**Gpcpd1 (Glycerophosphocholine phosphodiesterase GPCPD1), Mus musculus**

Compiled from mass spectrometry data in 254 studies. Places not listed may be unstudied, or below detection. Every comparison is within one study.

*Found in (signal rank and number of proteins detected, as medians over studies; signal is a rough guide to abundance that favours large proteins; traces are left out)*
* reticulocytes: no. 480 of 2000 (1 study)
* heart infarct border zone: no. 610 of 2900 (1 study)
* B cells: no. 1200 of 7500 (1 study)
* muscle: no. 1000 of 3500 (2 studies, 900 to 1200)
* heart left ventricle: no. 1300 of 5000 (3 studies, 630 to 1500)
* rectus femoris muscle: no. 1000 of 2700 (1 study)
* left ventricle: no. 1400 of 4800 (5 studies, 800 to 2100)
* late 1-cell embryo: no. 1500 of 5200 (2 studies, 1100 to 1800)
* quadriceps muscle: no. 1100 of 3100 (3 studies, 1000 to 2100)
* late 2-cell embryo: no. 1500 of 5200 (2 studies, 1000 to 1900)
* left atrium: no. 1500 of 5300 (2 studies, 1200 to 1800)
* MII oocytes: no. 1500 of 5200 (2 studies, 1200 to 1900)
* hepatocytes: no. 1800 of 7600 (3 studies, 1700 to 4400)
* midbrain: no. 1500 of 5100 (1 study)
* right ventricle: no. 1500 of 4900 (3 studies, 1100 to 2100)
* C2C12 myotubes: no. 1300 of 3600 (1 study)
* forebrain: no. 1900 of 7600 (1 study)
* tibialis anterior muscle: no. 1200 of 3000 (1 study)
* right atrium: no. 1700 of 5500 (2 studies, 1400 to 2000)
* heart: no. 1600 of 4300 (24 studies, middle half 1300 to 1800)
* skeletal muscle: no. 1400 of 3700 (12 studies, middle half 1100 to 1600)
* gastrocnemius muscle: no. 1500 of 3800 (4 studies, 970 to 2000)
* thalamus: no. 2300 of 8800 (1 study)
* morula: no. 1600 of 4300 (2 studies, 1500 to 1700)
* full-grown oocytes: no. 1600 of 3800 (2 studies, 1200 to 1900)
* spermatocytes: no. 2100 of 7000 (1 study)
* cerebral cortex: no. 2200 of 6600 (9 studies, middle half 1700 to 2800)
* cardiomyocytes: no. 2100 of 5800 (2 studies, 790 to 3300)
* blastocyst: no. 1900 of 4400 (3 studies, 1800 to 2200)
* diaphragm: no. 2400 of 6100 (1 study)
* mini-oocytes: no. 2400 of 6000 (1 study)
* brain endothelial cells: no. 2300 of 5500 (3 studies, 1500 to 2700)
* nucleus accumbens: no. 2300 of 5400 (1 study)
* Hoxb8-derived neutrophils: no. 2000 of 3900 (1 study)
* bone marrow: no. 2900 of 7600 (2 studies, 2500 to 3200)
* bone marrow neutrophils: no. 2100 of 4000 (3 studies, 2000 to 2500)
* oocytes: no. 2000 of 3600 (4 studies, 1300 to 4000)
* brain: no. 2600 of 5900 (30 studies, middle half 1800 to 3200)
* soleus muscle: no. 2300 of 4800 (5 studies, 1800 to 3300)
* neuroblastoma tumor: no. 3100 of 8200 (2 studies, 2200 to 4000)
* peripheral nerve: no. 1900 of 2900 (1 study)
* cortical neurons: no. 2900 of 6900 (3 studies, 2700 to 3200)
* colon epithelial cells: no. 3100 of 7700 (1 study)
* activated B cells: no. 3100 of 7800 (2 studies, 2600 to 3600)
* subcutaneous adipose tissue: no. 3300 of 8700 (1 study)
* sciatic nerve: no. 2900 of 6700 (4 studies, 2000 to 3400)
* liver: no. 2700 of 5700 (45 studies, middle half 1900 to 3300)
* spleen: no. 3200 of 8100 (7 studies, 1500 to 4800)
* lung neutrophils: no. 2300 of 4200 (1 study)
* spinal cord stem cell cultures: no. 3200 of 7700 (1 study)
* hippocampus: no. 2600 of 5100 (26 studies, middle half 2200 to 3000)
* cortical neurons (Mus musculus with West Nile virus): no. 2500 of 4800 (1 study)
* blood myeloid cells: no. 2800 of 6000 (1 study)
* primary neurons: no. 3500 of 9200 (1 study)
* brown adipose tissue: no. 3300 of 7900 (1 study)
* cortex: no. 3000 of 6700 (1 study)
* round spermatids: no. 2900 of 6100 (2 studies, 2700 to 3100)
* spinal cord: no. 2200 of 3500 (3 studies, 2100 to 2500)
* visceral adipose tissue: no. 3500 of 8700 (1 study)
* striatum: no. 3000 of 6100 (6 studies, 1500 to 3400)
* dentate gyrus: no. 2700 of 4700 (1 study)
* alveolar macrophages: no. 2500 of 4000 (1 study)
* naive CD4+ T cells: no. 2600 of 4500 (1 study)
* cortical astrocytes: no. 3200 of 6500 (1 study)
* prefrontal cortex: no. 3200 of 6300 (2 studies, 3000 to 3300)
* NSC-34 cells: no. 3200 of 6300 (1 study)
* cerebellum: no. 3400 of 6700 (4 studies, 3300 to 4100)
* spermatogonia: no. 3500 of 7300 (1 study)
* N9 microglia: no. 3300 of 6300 (1 study)
* dorsal root ganglion: no. 3700 of 7900 (3 studies, 2800 to 4100)
* hippocampal neurons: no. 3700 of 7300 (2 studies, 3500 to 3900)
* hypothalamus: no. 3600 of 6700 (4 studies, 740 to 4300)
* testis: no. 4100 of 8400 (3 studies, 3100 to 4100)
* MIN6 cells: no. 4100 of 8300 (1 study)
* CD8+ T cells: no. 4000 of 7700 (1 study)
* small intestine: no. 3900 of 6900 (1 study)
* immortalized bone marrow-derived macrophages: no. 3800 of 6300 (1 study)
* podocytes: no. 4100 of 7400 (1 study)
* kidney: no. 4300 of 8200 (2 studies, 3900 to 4800)
* embryo head: no. 4200 of 7400 (1 study)
* peritoneal macrophages: no. 4100 of 6800 (1 study)
* paw skin: no. 4100 of 6900 (2 studies, 4100 to 4200)
* retina: no. 4300 of 7300 (3 studies, 1700 to 4700)
* embryonic stem cells: no. 3800 of 5600 (1 study)
* forearm bone: no. 4100 of 6400 (1 study)
* MH22a cells: no. 4100 of 6300 (1 study)
* B16-F10 cells: no. 4400 of 7400 (1 study)
* glomeruli: no. 5100 of 9700 (1 study)
* colon: no. 4200 of 6600 (2 studies, 2000 to 6500)
* gonadal adipose tissue: no. 4200 of 6400 (1 study)
* thoracic aorta: no. 4600 of 7900 (1 study)
* BV-2 cells: no. 4700 of 8100 (1 study)
* pancreas: no. 4500 of 7400 (2 studies, 4300 to 4700)
* ovary: no. 4700 of 7900 (1 study)
* spinal cord macrophages: no. 4800 of 8400 (1 study)
* pelvis: no. 4100 of 6100 (1 study)
* subcutaneous white adipose tissue: no. 4200 of 6100 (1 study)
* lung: no. 5000 of 7700 (4 studies, 2500 to 6100)
* IMG microglial cells: no. 5700 of 8300 (1 study)

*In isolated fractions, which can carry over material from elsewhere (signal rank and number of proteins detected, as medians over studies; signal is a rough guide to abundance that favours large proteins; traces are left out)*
* gastrocnemius muscle, soluble fraction: no. 700 of 4300 (1 study)
* heart left ventricle, soluble fraction: no. 880 of 3800 (1 study)
* brain microvessels, microvascular fragments: no. 2400 of 9100 (1 study)
* cerebral cortex, synaptoneurosomes: no. 2400 of 8600 (1 study)

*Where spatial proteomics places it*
* cytoplasm: liver

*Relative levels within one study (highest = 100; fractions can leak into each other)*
* left ventricle 100, right ventricle 79, left atrium 65, right atrium 44
* liver 100, brain 87, kidney 26
* cerebral cortex 100, hippocampus 89, cerebellum 42
* liver 100, brain 62, kidney 28
* skeletal muscle 100, heart 60, bone marrow 46, brain 41, down to large intestine 12
* sciatic nerve 100, dorsal spinal cord 74, dorsal root ganglion 57, paw skin 46

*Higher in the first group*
* LPS + IL-4 stimulation vs naive, in primary B cells from mouse lymph nodes, activated in culture: 2.6× (n=3)
* activated vs naive, in primary B cells from mouse lymph nodes: 3.5× (n=3)
* LPS and IL-4 (24 h) vs naive, in CD19+ B cells sorted from lymph nodes of adult C57BL/6 mice: 2.5× (n=3)
* anti-CD40 (40 h) vs naive, in B cells purified from lymph nodes of adult C57BL/6 mice: 2.7× (n=3)
* anti-CD40 + IL-4 (40 h) vs naive, in B cells purified from lymph nodes of adult C57BL/6 mice: 4× (n=3)
* anti-IgM (40 h) vs naive, in B cells purified from lymph nodes of adult C57BL/6 mice: 7.1× (n=3)
* anti-IgM + anti-CD40 (40 h) vs naive, in B cells purified from lymph nodes of adult C57BL/6 mice: 6.8× (n=3); this study has 2 more such comparisons
* Compound 27 Elovl1 inhibitor (7 days) vs vehicle, in membrane fraction of bone marrow cells from INR leukemic mice co-cultured with bone marrow endothelial cells: 1.6× (n=3)
* day 4 neutrophils vs day 0 progenitors, control cells, in neutrophils differentiated from mouse Hoxb8 cells for 4 days vs mouse Hoxb8 cell-derived progenitors, before differentiation: 7.3× (n=3)
* differentiated enterocyte-like state (Wnt inhibition with IWP-2) vs crypt-like state (Wnt stimulation with CHIR99021), in mini-gut organoids grown from mouse Lgr5+ intestinal stem cells in Matrigel: quantified only in differentiated (n=3)
* differentiated (Wnt inhibition, IWP-2) vs crypt-like (Wnt stimulation, CHIR99021), in mini-gut organoids grown in Matrigel from mouse Lgr5+ intestinal stem cells: quantified only in Differentiated (n=3)
* SEKI melanoma xenograft cachexia vs tumour-free controls, females, in liver of BALB/c nude mice: 1.4× (n=2)
* SEKI melanoma xenograft cachexia vs tumour-free controls, males, in liver of BALB/c nude mice: 1.7× (n=2)
* CDAHFD vs regular chow, in liver of mice: 1.7× (n=6)
* NPLC0393 vs no NPLC0393, both with CCl4, in liver of male C57BL/6 mice: 1.4× (n=3)
* 4 weeks vs 1 week of age, in liver of C57BL/6J mice: 2.1× (n=10)
* cold (5 °C) vs thermoneutral (30 °C), 3 weeks, in liver of male C57BL/6J mice: 2.5× (n=8)
* 32 °C vs 37 °C, both in 350 mOsm/l medium, in quiescent primary lung fibroblasts from mice, grown to confluence in culture: 1.3× (n=2)
* CpG vs mock, in MutuDC dendritic cell line from mouse: 2.2× (n=3)
* postnatal day 5 vs day 2, in oocytes isolated from mouse ovaries: 2.9× (n=6)
* postnatal day 10 vs day 5, in oocytes isolated from mouse ovaries: 1.5× (n=6)
* cerulein-induced acute pancreatitis vs sham, in pancreas of mice: 1.8× (n=6)
* cold (5 °C) vs thermoneutral (30 °C), 3 weeks, in subcutaneous white adipose tissue of male C57BL/6J mice: 1.7× (n=5)
* Mov10l1 conditional knockout vs littermate control, in testes of adult mice: 2.8× (n=5)

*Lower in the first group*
* TLR9 ligand added vs none, in wild-type B cells stimulated with anti-IgM and anti-CD40, in splenic CD23+ B cells from mice, purified and stimulated in vitro: 1.8× (n=4)
* TLR9 ligand added vs none, in Rock1 knockout B cells stimulated with anti-IgM and anti-CD40, in splenic CD23+ B cells from mice, purified and stimulated in vitro: 1.7× (n=4)
* FOXO inhibitor vs none, both under mTOR inhibitor for 2 days, in single pre-implantation mouse embryos: 2.4× (n=5)
* FOXO inhibitor vs none, both under mTOR inhibitor for 5 days, in single pre-implantation mouse embryos: 4.5× (n=4)
* CD3/CD28 activation for 48 h vs non-stimulated, empty vector, in primary CD4+ T cells from mice transduced with an empty vector: 1.5× (n=4)
* CYLD-deficient vs wild-type, day 3 of reprogramming, in mouse embryonic fibroblasts and early iPSC colonies during reprogramming with Yamanaka factors: quantified only in WT day 3 (n=3)
* CYLD-deficient vs wild-type, day 4 of reprogramming, in mouse embryonic fibroblasts and early iPSC colonies during reprogramming with Yamanaka factors: quantified only in WT day 4 (n=3)
* COX10 knockout vs wild type, in gastrocnemius muscle of adult male mice: 2.9× (n=3)
* heterozygous Chchd10 mutant knock-in vs wild type, in heart tissue of mice: 2.3× (n=4)
* Rbm20 P635L knock-in vs wild type, in NP-40 soluble fraction of left ventricles of 14-17 week old mice: 1.5× (n=6)
* Rbm20 R636Q knock-in vs wild type, in NP-40 soluble fraction of left ventricles of 14-17 week old mice: 1.5× (n=6)
* 6-AN/Cys@ZIF-8 (24 h) vs untreated, in mouse Hepa1-6 hepatoma cells: 1.7× (n=4)
* CCl4 vs olive oil control, in liver of male C57BL/6 mice: 2× (n=3)
* hepatocyte Tsc1 knockout with RagA GTP vs wild type, in livers of adult female mice after 24 h fasting: 1.3× (n=4)
* liver-specific Lonp1 knockout vs wild type, in liver of mice: 1.8× (n=3)
* hepatocyte-specific Atg7 knockout vs control, in cytoplasmic fraction of livers from 3-month-old C57BL/6 mice: 2.6×
* high-fat diet vs normal chow diet, in liver of mice: 1.9× (n=8)
* Neisseria OMVs (50 µg/mL, 24 h) vs PBS, in mouse macrophages in culture: 1.7× (n=3)
* 4F mini-oocytes (day 21) vs in vivo fully grown oocytes, in oocyte-like cells (mini-oocytes) induced in culture from mouse embryonic stem cells vs fully grown oocytes collected from ovaries of mice: 3.3× (n=3)
* 8F mini-oocytes (day 21) vs in vivo fully grown oocytes, in oocyte-like cells (mini-oocytes) induced in culture from mouse embryonic stem cells vs fully grown oocytes collected from ovaries of mice: 3.4× (n=3)
* Pkp2 conditional knockout vs control, in right ventricle of mice: 1.7× (n=5)
* p300/CBP double knockout (day 3) vs wild type, in tibialis anterior skeletal muscle of adult mice: 1.3× (n=3)
* p300/CBP double knockout (day 5) vs wild type, in tibialis anterior skeletal muscle of adult mice: 2.1× (n=3)
* CAG-TFAM overexpression vs control, in skeletal muscle of C57BL/6N mice: 2.6× (n=4)
* corneal abrasion (18 h) vs basal, in Pax6+/+ mice, in tears of adult female mice: 1.6× (n=5)
* corneal abrasion (18 h) vs basal, in Pax6+/- mutant mice, in tears of adult female mice: 1.7× (n=5)
* corneal abrasion (18 h) vs basal, in Pax6+/+ mice, in tears of adult male mice: 1.8× (n=5)
* corneal abrasion (18 h) vs basal, in Pax6+/- mutant mice, in tears of adult male mice: 1.6× (n=5)

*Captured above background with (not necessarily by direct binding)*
* B2 SINE 5' fragment RNA pull-down vs biotin-only pull-down, in sciatic nerve axoplasm of mice, pulled down with biotinylated RNA: 2.9× (n=3)

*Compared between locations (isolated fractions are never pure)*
* isolated brain endothelial cells vs full brain tissue, in Mus musculus: 2.2× higher (n=4)
* kidney vs brain, in Mus musculus: 3.4× lower (n=2)
* kidney vs brain, in Mus musculus: 2.3× lower (n=2)
* kidney vs liver, ZT10, in Mus musculus nuclear extract: 3.1× lower (n=3)
* left atrium vs left ventricle, in heart tissue of mice: 1.5× lower (n=3)
* liver vs brain, in Mus musculus: 1.6× higher (n=2)
* lung vs liver, ZT7, in Mus musculus nuclear extract: 3.4× lower (n=3)
* lung vs liver, ZT10, in Mus musculus nuclear extract: 5.1× lower (n=3)
* pDC vs cDC2, in Mus musculus: 1.9× higher (n=4)
* right atrium vs right ventricle, in heart tissue of mice: 1.8× lower (n=3)

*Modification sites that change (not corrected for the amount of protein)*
* S427 phosphorylation (Q8C0L9): BCNU and auranofin (2 h) vs untreated, both stimulated with insulin, in 3T3-L1 adipocytes differentiated in culture from fibroblasts: 3.2× higher (n=4)
* S427 phosphorylation (Q8C0L9): compound 258 (30 min) vs vehicle (30 min), in muscle bundles of mice: 8.5× higher (n=5)